# ansA – L-asparaginase 1 in Bacillus subtilis

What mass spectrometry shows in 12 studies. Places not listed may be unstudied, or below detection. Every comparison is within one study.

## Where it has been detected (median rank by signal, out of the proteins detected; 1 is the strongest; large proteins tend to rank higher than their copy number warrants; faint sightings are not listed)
- cultured cells: no. 280 of 1700 (8 studies, middle half 190 to 440)
- spores and germinating cells: no. 570 of 1500 (1 study)
- spores: no. 660 of 1500 (2 studies, 650 to 670)
- pellicle biofilm: no. 1400 of 2500 (1 study)

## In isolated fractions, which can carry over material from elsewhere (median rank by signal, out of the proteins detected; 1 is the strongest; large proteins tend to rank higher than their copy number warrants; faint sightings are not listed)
- cultured cells, soluble fraction: no. 54 of 1700 (1 study)

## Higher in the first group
- 75 g/L surfactin (10 min) vs untreated — Bacillus subtilis strain 168 (KM0) cells grown in mineral salt medium — 2.2× (n=3)

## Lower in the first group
- 3% ethanol (60 min) vs untreated, in stressosome deletion strain — Bacillus subtilis PY79 cells with clean deletion of rsbRA-rsbS and all other stressosome components — 1.6× (n=3)
- 3% ethanol (60 min) vs untreated, in rsbRA/rsbS stop-codon strain — Bacillus subtilis PY79 cells with stop codons in rsbRA and rsbS and deletion of other stressosome components — 1.6× (n=3)
- transition phase vs late exponential phase, wild type — Bacillus subtilis 168 cells grown in LB — 2.3× (n=4)
- transition phase vs late exponential phase, ymcA deletion — Bacillus subtilis 168 cells grown in LB — 1.8× (n=4)
- transition phase vs late exponential phase, (p)ppGpp0 mutant — Bacillus subtilis 168 cells grown in LB — 1.7× (n=4)